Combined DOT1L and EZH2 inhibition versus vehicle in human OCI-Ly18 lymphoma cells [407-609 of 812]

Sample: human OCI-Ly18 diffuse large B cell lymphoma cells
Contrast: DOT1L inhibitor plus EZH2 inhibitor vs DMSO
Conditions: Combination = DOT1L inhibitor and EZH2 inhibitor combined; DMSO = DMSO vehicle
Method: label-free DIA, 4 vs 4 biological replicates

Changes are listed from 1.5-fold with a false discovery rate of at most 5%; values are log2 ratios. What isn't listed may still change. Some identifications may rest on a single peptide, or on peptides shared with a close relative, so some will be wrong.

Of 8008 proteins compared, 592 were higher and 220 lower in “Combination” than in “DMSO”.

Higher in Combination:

| Symbol | Accession | Protein | Log2 fold change | q |
| --- | --- | --- | --- | --- |
| DUSP22 | Q9NRW4 | Dual specificity protein phosphatase 22 | +1.0 | 0.0008 |
| AFF3 | P51826 | AF4/FMR2 family member 3 | +1.0 | 0.0003 |
| MCOLN2 | Q8IZK6 | Mucolipin-2 | +1.0 | 0.0002 |
| C4A | P0C0L4 | Complement C4-A | +1.0 | 4e-06 |
| MPP1 | Q00013 | 55 kDa erythrocyte membrane protein | +1.0 | 1e-05 |
| SLC4A4 | Q9Y6R1 | Electrogenic sodium bicarbonate cotransporter 1 | +1.0 | 0.0008 |
| MFGE8 | Q08431 | Lactadherin | +1.0 | 1e-05 |
| SPATA20 | Q8TB22 | Spermatogenesis-associated protein 20 | +1.0 | 0.006 |
| IFNGR1 | P15260 | Interferon gamma receptor 1 | +1.0 | 0.0009 |
| KDM4B | O94953 | Lysine-specific demethylase 4B | +1.0 | 0.0004 |
| TTYH2 | Q9BSA4 | Protein tweety homolog 2 | +1.0 | 0.0002 |
| GAA | P10253 | Lysosomal alpha-glucosidase | +1.0 | 4e-06 |
| FBXL8 | Q96CD0 | F-box/LRR-repeat protein 8 | +1.0 | 0.006 |
| TAX1BP1 | Q86VP1 | Tax1-binding protein 1 | +1.0 | 1e-06 |
| DNMT3A | Q9Y6K1 | DNA (cytosine-5)-methyltransferase 3A | +1.0 | 0.03 |
| FTL | P02792 | Ferritin light chain | +1.0 | 0.0001 |
| SIAE | Q9HAT2 | Sialate O-acetylesterase | +1.0 | 0.0009 |
| TMEM185B | Q9H7F4 | Transmembrane protein 185B | +1.0 | 0.0002 |
| RAPGEF2 | Q9Y4G8 | Rap guanine nucleotide exchange factor 2 | +1.0 | 0.002 |
| DECR2 | Q9NUI1 | Peroxisomal 2,4-dienoyl-CoA reductase [(3E)-enoyl-CoA-producing] | +1.0 | 0.008 |
| DTNB | O60941 | Dystrobrevin beta | +1.0 | 0.0007 |
| ALG3 | Q92685 | Dol-P-Man:Man(5)GlcNAc(2)-PP-Dol alpha-1,3-mannosyltransferase | +1.0 | 0.01 |
| CLMN | Q96JQ2 | Calmin | +1.0 | 9e-05 |
| MCAM | P43121 | Cell surface glycoprotein MUC18 | +1.0 | 0.003 |
| TMEM115 | Q12893 | Transmembrane protein 115 | +1.0 | 0.02 |
| PLXNA1 | Q9UIW2 | Plexin-A1 | +1.0 | 0.01 |
| TMEM50A | O95807 | Transmembrane protein 50A | +1.0 | 0.001 |
| TPRG1L | Q5T0D9 | Tumor protein p63-regulated gene 1-like protein | +1.0 | 0.0002 |
| VAT1L | Q9HCJ6 | Synaptic vesicle membrane protein VAT-1 homolog-like | +1.0 | 1e-06 |
| TCTN3 | Q6NUS6 | Tectonic-3 | +1.0 | 0.03 |
| HLA-H | P01893 | Putative HLA class I histocompatibility antigen, alpha chain H | +1.0 | 0.01 |
| MTSS2 | Q765P7 | Protein MTSS 2 | +1.0 | 0.03 |
| CAPG | P40121 | Macrophage-capping protein | +1.0 | 0.0003 |
| MAP2 | P11137 | Microtubule-associated protein 2 | +1.0 | 7e-06 |
| TMEM231 | Q9H6L2 | Transmembrane protein 231 | +1.0 | 0.001 |
| CLCC1 | Q96S66 | Chloride channel CLIC-like protein 1 | +1.0 | 0.0001 |
| SLC36A1 | Q7Z2H8 | Proton-coupled amino acid transporter 1 | +1.0 | 0.02 |
| MTFR1L | Q9H019 | Mitochondrial fission regulator 1-like | +1.0 | 0.003 |
| EPHX1 | P07099 | Epoxide hydrolase 1 | +1.0 | 4e-05 |
| APP | P05067 | Amyloid-beta precursor protein | +1.0 | 4e-05 |
| FHL3 | Q13643 | Four and a half LIM domains protein 3 | +1.0 | 0.001 |
| PLD3 | Q8IV08 | 5'-3' exonuclease PLD3 | +1.0 | 1e-05 |
| PYCR1 | P32322 | Pyrroline-5-carboxylate reductase 1, mitochondrial | +1.0 | 0.0002 |
| CRELD2 | Q6UXH1 | Protein disulfide isomerase CRELD2 | +0.9 | 0.02 |
| KRTCAP2 | Q8N6L1 | Dolichyl-diphosphooligosaccharide--protein glycosyltransferase subunit KCP2 | +0.9 | 0.008 |
| APCDD1 | Q8J025 | Protein APCDD1 | +0.9 | 0.0002 |
| ACOT1 | Q86TX2 | Acyl-coenzyme A thioesterase 1 | +0.9 | 0.0002 |
| LMF1 | Q96S06 | Lipase maturation factor 1 | +0.9 | 0.02 |
| PTS | Q03393 | 6-pyruvoyl tetrahydrobiopterin synthase | +0.9 | 0.01 |
| SPPL3 | Q8TCT6 | Signal peptide peptidase-like 3 | +0.9 | 0.01 |
| NAA11 | Q9BSU3 | N-alpha-acetyltransferase 11 | +0.9 | 0.003 |
| GBE1 | Q04446 | 1,4-alpha-glucan-branching enzyme | +0.9 | 1e-06 |
| TCEA2 | Q15560 | Transcription elongation factor A protein 2 | +0.9 | 0.002 |
| MFSD14B | Q5SR56 | Hippocampus abundant transcript-like protein 1 | +0.9 | 0.0005 |
| GRN | P28799 | Progranulin | +0.9 | 0.0007 |
| GSDME | O60443 | Gasdermin-E | +0.9 | 2e-05 |
| LRP10 | Q7Z4F1 | Low-density lipoprotein receptor-related protein 10 | +0.9 | 7e-05 |
| RTN1 | Q16799 | Reticulon-1 | +0.9 | 0.002 |
| SNX29P2 | Q8IUI4 | Putative protein SNX29P2 | +0.9 | 7e-05 |
| CTSB | P07858 | Cathepsin B | +0.9 | 0.0005 |
| TLR9 | Q9NR96 | Toll-like receptor 9 | +0.9 | 0.0002 |
| SFXN3 | Q9BWM7 | Sideroflexin-3 | +0.9 | 0.02 |
| ITGB2 | P05107 | Integrin beta-2 | +0.9 | 0.04 |
| CORO1B | Q9BR76 | Coronin-1B | +0.9 | 2e-05 |
| UAP1L1 | Q3KQV9 | UDP-N-acetylhexosamine pyrophosphorylase-like protein 1 | +0.9 | 1e-05 |
| GPC4 | O75487 | Glypican-4 | +0.9 | 0.003 |
| CD320 | Q9NPF0 | CD320 antigen | +0.9 | 0.0007 |
| PTPRG | P23470 | Receptor-type tyrosine-protein phosphatase gamma | +0.9 | 0.03 |
| RECK | O95980 | Reversion-inducing cysteine-rich protein with Kazal motifs | +0.9 | 0.01 |
| CHL1 | O00533 | Neural cell adhesion molecule L1-like protein | +0.9 | 0.004 |
| PEX10 | O60683 | Peroxisome biogenesis factor 10 | +0.9 | 0.007 |
| BSPRY | Q5W0U4 | B box and SPRY domain-containing protein | +0.9 | 0.02 |
| CERK | Q8TCT0 | Ceramide kinase | +0.9 | 0.0002 |
| WWOX | Q9NZC7 | WW domain-containing oxidoreductase | +0.9 | 3e-05 |
| ARHGAP44 | Q17R89 | Rho GTPase-activating protein 44 | +0.9 | 0.02 |
| PODXL | O00592 | Podocalyxin | +0.9 | 3e-05 |
| DDHD2 | O94830 | Triacylglycerol hydrolase DDHD2 | +0.9 | 0.007 |
| PLEC | Q15149 | Plectin | +0.9 | 3e-06 |
| CD72 | P21854 | B-cell differentiation antigen CD72 | +0.9 | 1e-05 |
| CLCN4 | P51793 | H(+)/Cl(-) exchange transporter 4 | +0.9 | 0.002 |
| NPC2 | P61916 | NPC intracellular cholesterol transporter 2 | +0.9 | 4e-05 |
| GNAQ | P50148 | Guanine nucleotide-binding protein G(q) subunit alpha | +0.9 | 0.01 |
| ME1 | P48163 | NADP-dependent malic enzyme | +0.9 | 0.01 |
| SPPL2B | Q8TCT7 | Signal peptide peptidase-like 2B | +0.9 | 0.0002 |
| IL7R | P16871 | Interleukin-7 receptor subunit alpha | +0.9 | 3e-06 |
| TJAP1 | Q5JTD0 | Tight junction-associated protein 1 | +0.9 | 0.0001 |
| SDC1 | P18827 | Syndecan-1 | +0.9 | 0.0009 |
| ARMC9 | Q7Z3E5 | LisH domain-containing protein ARMC9 | +0.9 | 0.002 |
| KIAA0319L | Q8IZA0 | Dyslexia-associated protein KIAA0319-like protein | +0.9 | 0.003 |
| CHPF | Q8IZ52 | Chondroitin sulfate synthase 2 | +0.9 | 0.04 |
| SHROOM3 | Q8TF72 | Protein Shroom3 | +0.9 | 0.04 |
| SLC39A14 | Q15043 | Metal cation symporter ZIP14 | +0.9 | 0.0002 |
| GPR107 | Q5VW38 | Protein GPR107 | +0.9 | 0.01 |
| MCL1 | Q07820 | Induced myeloid leukemia cell differentiation protein Mcl-1 | +0.9 | 0.0007 |
| IFT140 | Q96RY7 | Intraflagellar transport protein 140 homolog | +0.9 | 0.0002 |
| CPD | O75976 | Carboxypeptidase D | +0.9 | 7e-05 |
| AOX1 | Q06278 | Aldehyde oxidase | +0.9 | 0.02 |
| MAB21L2/MAB21L1 | Q9Y586 | Protein mab-21-like 2 | +0.8 | 0.02 |
| IQSEC1 | Q6DN90 | IQ motif and SEC7 domain-containing protein 1 | +0.8 | 1e-06 |
| ELAC1 | Q9H777 | Zinc phosphodiesterase ELAC protein 1 | +0.8 | 0.0002 |
| SLC2A5 | P22732 | Solute carrier family 2, facilitated glucose transporter member 5 | +0.8 | 0.0004 |
| SORBS2 | O94875 | Sorbin and SH3 domain-containing protein 2 | +0.8 | 0.01 |
| DPYSL3 | Q14195 | Dihydropyrimidinase-related protein 3 | +0.8 | 0.04 |
| DHX32 | Q7L7V1 | Putative pre-mRNA-splicing factor ATP-dependent RNA helicase DHX32 | +0.8 | 0.007 |
| HNRNPCL3/HNRNPCL1/HNRNPCL4 | B7ZW38 | Heterogeneous nuclear ribonucleoprotein C-like 3 | +0.8 | 0.002 |
| DEPTOR | Q8TB45 | DEP domain-containing mTOR-interacting protein | +0.8 | 0.002 |
| RAB3C | Q96E17 | Ras-related protein Rab-3C | +0.8 | 0.007 |
| NPL | Q9BXD5 | N-acetylneuraminate lyase | +0.8 | 0.02 |
| DCAKD | Q8WVC6 | Dephospho-CoA kinase domain-containing protein | +0.8 | 6e-06 |
| PLD6 | Q8N2A8 | Mitochondrial cardiolipin hydrolase | +0.8 | 0.04 |
| ARRDC3 | Q96B67 | Arrestin domain-containing protein 3 | +0.8 | 0.003 |
| SH3PXD2B | A1X283 | SH3 and PX domain-containing protein 2B | +0.8 | 3e-05 |
| CTDSP2 | O14595 | Carboxy-terminal domain RNA polymerase II polypeptide A small phosphatase 2 | +0.8 | 0.02 |
| STEAP3 | Q658P3 | Metalloreductase STEAP3 | +0.8 | 0.0008 |
| TANC1 | Q9C0D5 | Protein TANC1 | +0.8 | 0.009 |
| NUDT18 | Q6ZVK8 | 8-oxo-dGDP phosphatase NUDT18 | +0.8 | 0.002 |
| ZIC2 | O95409 | Zinc finger protein ZIC 2 | +0.8 | 0.002 |
| PRPF40B | Q6NWY9 | Pre-mRNA-processing factor 40 homolog B | +0.8 | 0.0003 |
| POU3F2 | P20265 | POU domain, class 3, transcription factor 2 | +0.8 | 0.004 |
| RASAL1 | O95294 | RasGAP-activating-like protein 1 | +0.8 | 7e-05 |
| CTSV | O60911 | Cathepsin L2 | +0.8 | 0.003 |
| MFNG | O00587 | Beta-1,3-N-acetylglucosaminyltransferase manic fringe | +0.8 | 0.002 |
| DPCD | Q9BVM2 | Protein DPCD | +0.8 | 0.004 |
| KIRREL1 | Q96J84 | Kin of IRRE-like protein 1 | +0.8 | 0.02 |
| SQSTM1 | Q13501 | Sequestosome-1 | +0.8 | 2e-05 |
| SMURF1 | Q9HCE7 | E3 ubiquitin-protein ligase SMURF1 | +0.8 | 0.002 |
| IQGAP2 | Q13576 | Ras GTPase-activating-like protein IQGAP2 | +0.8 | 0.0001 |
| CLUAP1 | Q96AJ1 | Clusterin-associated protein 1 | +0.8 | 0.006 |
| NTHL1 | P78549 | Endonuclease III-like protein 1 | +0.8 | 0.01 |
| MTMR4 | Q9NYA4 | Phosphatidylinositol-3,5-bisphosphate 3-phosphatase MTMR4 | +0.8 | 0.0001 |
| HLA-E | P13747 | HLA class I histocompatibility antigen, alpha chain E | +0.8 | 0.0006 |
| BMPR2 | Q13873 | Bone morphogenetic protein receptor type-2 | +0.8 | 0.0006 |
| THEM4 | Q5T1C6 | Acyl-coenzyme A thioesterase THEM4 | +0.8 | 0.02 |
| SLC46A1 | Q96NT5 | Proton-coupled folate transporter | +0.8 | 0.003 |
| JAK1 | P23458 | Tyrosine-protein kinase JAK1 | +0.8 | 0.0003 |
| PIK3CA | P42336 | Phosphatidylinositol 4,5-bisphosphate 3-kinase catalytic subunit alpha isoform | +0.8 | 0.002 |
| NAB2 | Q15742 | NGFI-A-binding protein 2 | +0.8 | 0.0001 |
| ABAT | P80404 | 4-aminobutyrate aminotransferase, mitochondrial | +0.8 | 0.02 |
| CTSD | P07339 | Cathepsin D | +0.8 | 0.0002 |
| DUSP3 | P51452 | Dual specificity protein phosphatase 3 | +0.8 | 0.0003 |
| RNF149 | Q8NC42 | E3 ubiquitin-protein ligase RNF149 | +0.8 | 0.05 |
| LRIG2 | O94898 | Leucine-rich repeats and immunoglobulin-like domains protein 2 | +0.8 | 0.02 |
| SESN3 | P58005 | Sestrin-3 | +0.8 | 0.02 |
| SLC39A11 | Q8N1S5 | Zinc transporter ZIP11 | +0.8 | 5e-05 |
| FAM234B | A2RU67 | Protein FAM234B | +0.8 | 0.0002 |
| TMEM59 | Q9BXS4 | Transmembrane protein 59 | +0.8 | 4e-05 |
| PLPP6 | Q8IY26 | Polyisoprenoid diphosphate/phosphate phosphohydrolase PLPP6 | +0.8 | 0.01 |
| SNX8 | Q9Y5X2 | Sorting nexin-8 | +0.8 | 0.006 |
| TSPAN3 | O60637 | Tetraspanin-3 | +0.8 | 0.0002 |
| ACAA1 | P09110 | 3-ketoacyl-CoA thiolase, peroxisomal | +0.8 | 4e-05 |
| TBC1D20 | Q96BZ9 | TBC1 domain family member 20 | +0.8 | 0.01 |
| DENND3 | A2RUS2 | DENN domain-containing protein 3 | +0.8 | 0.007 |
| CRYBG3 | Q68DQ2 | Very large A-kinase anchor protein | +0.8 | 0.04 |
| SPINT2 | O43291 | Kunitz-type protease inhibitor 2 | +0.8 | 0.001 |

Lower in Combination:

| Symbol | Protein id | Protein | Log2 fold change | q |
| --- | --- | --- | --- | --- |
| TOX2 | Q96NM4 | TOX high mobility group box family member 2 | -0.6 | 0.007 |
| SYNE2 | Q8WXH0 | Nesprin-2 | -0.6 | 3e-05 |
| ARHGAP25 | P42331 | Rho GTPase-activating protein 25 | -0.6 | 9e-06 |
| FKBP5 | Q13451 | Peptidyl-prolyl cis-trans isomerase FKBP5 | -0.6 | 4e-05 |
| MYL3 | P08590 | Myosin light chain 3 | -0.6 | 0.0004 |
| BAZ1B | Q9UIG0 | Tyrosine-protein kinase BAZ1B | -0.6 | 5e-06 |
| SS18 | Q15532 | Protein SSXT | -0.6 | 0.04 |
| ARPP21 | Q9UBL0 | cAMP-regulated phosphoprotein 21 | -0.6 | 0.009 |
| GMIP | Q9P107 | GEM-interacting protein | -0.6 | 0.0002 |
| EAF1 | Q96JC9 | ELL-associated factor 1 | -0.6 | 0.003 |
| DIS3 | Q9Y2L1 | Exosome complex exonuclease RRP44 | -0.6 | 0.005 |
| PLIN2 | Q99541 | Perilipin-2 | -0.6 | 0.0003 |
| PLCG2 | P16885 | 1-phosphatidylinositol 4,5-bisphosphate phosphodiesterase gamma-2 | -0.6 | 1e-05 |
| RASSF1 | Q9NS23 | Ras association domain-containing protein 1 | -0.6 | 0.01 |
| ZNF460 | Q14592 | Zinc finger protein 460 | -0.6 | 0.02 |
| PTPRC | P08575 | Receptor-type tyrosine-protein phosphatase C | -0.6 | 0.0002 |
| MCM10 | Q7L590 | Protein MCM10 homolog | -0.6 | 0.0003 |
| PCNA | P12004 | Proliferating cell nuclear antigen | -0.6 | 4e-05 |
| PRDM2 | Q13029 | PR domain zinc finger protein 2 | -0.6 | 0.002 |
| GAB1 | Q13480 | GRB2-associated-binding protein 1 | -0.6 | 0.0001 |
| PPTC7 | Q8NI37 | Protein phosphatase PTC7 homolog | -0.6 | 0.001 |
| RECQL4 | O94761 | ATP-dependent DNA helicase Q4 | -0.6 | 0.0001 |
| TMEM167B | Q9NRX6 | Protein kish-B | -0.6 | 0.03 |
| ALKBH1 | Q13686 | Nucleic acid dioxygenase ALKBH1 | -0.6 | 0.01 |
| BIRC5 | O15392 | Baculoviral IAP repeat-containing protein 5 | -0.6 | 0.006 |
| KNSTRN | Q9Y448 | Small kinetochore-associated protein | -0.6 | 0.0009 |
| CD38 | P28907 | ADP-ribosyl cyclase/cyclic ADP-ribose hydrolase 1 | -0.6 | 0.0002 |
| NCR3LG1 | Q68D85 | Natural cytotoxicity triggering receptor 3 ligand 1 | -0.6 | 0.04 |
| TTC39C | Q8N584 | Tetratricopeptide repeat protein 39C | -0.6 | 0.0002 |
| PTTG1 | O95997 | Securin | -0.6 | 0.03 |
| CLEC2D | Q9UHP7 | C-type lectin domain family 2 member D | -0.6 | 0.004 |
| NSL1 | Q96IY1 | Kinetochore-associated protein NSL1 homolog | -0.6 | 0.0009 |
| ZNF706 | Q9Y5V0 | Zinc finger protein 706 | -0.6 | 0.02 |
| ETS1 | P14921 | Protein C-ets-1 | -0.6 | 0.001 |
| GNB1L | Q9BYB4 | Guanine nucleotide-binding protein subunit beta-like protein 1 | -0.6 | 0.001 |
| RIGI | O95786 | Antiviral innate immune response receptor RIG-I | -0.6 | 0.0003 |
| ZCCHC2 | Q9C0B9 | Zinc finger CCHC domain-containing protein 2 | -0.6 | 0.004 |
| CCDC138 | Q96M89 | Coiled-coil domain-containing protein 138 | -0.6 | 0.03 |
| E2F5 | Q15329 | Transcription factor E2F5 | -0.6 | 0.002 |
| RNF187 | Q5TA31 | E3 ubiquitin-protein ligase RNF187 | -0.6 | 0.04 |
| H3-7 | Q5TEC6 | Histone H3-7 | -0.6 | 0.0005 |
| AURKAIP1 | Q9NWT8 | Small ribosomal subunit protein mS38 | -0.6 | 0.05 |
| KDM3A | Q9Y4C1 | Lysine-specific demethylase 3A | -0.6 | 0.0001 |
| ARHGAP19 | Q14CB8 | Rho GTPase-activating protein 19 | -0.6 | 0.0007 |
| PIK3CG | P48736 | Phosphatidylinositol 4,5-bisphosphate 3-kinase catalytic subunit gamma isoform | -0.6 | 0.002 |
| GNPDA1 | P46926 | Glucosamine-6-phosphate deaminase 1 | -0.6 | 0.03 |
| STS | P08842 | Steryl-sulfatase | -0.6 | 0.0003 |
| POLR2D | O15514 | DNA-directed RNA polymerase II subunit RPB4 | -0.6 | 0.001 |
| BAZ1A | Q9NRL2 | Bromodomain adjacent to zinc finger domain protein 1A | -0.6 | 0.0003 |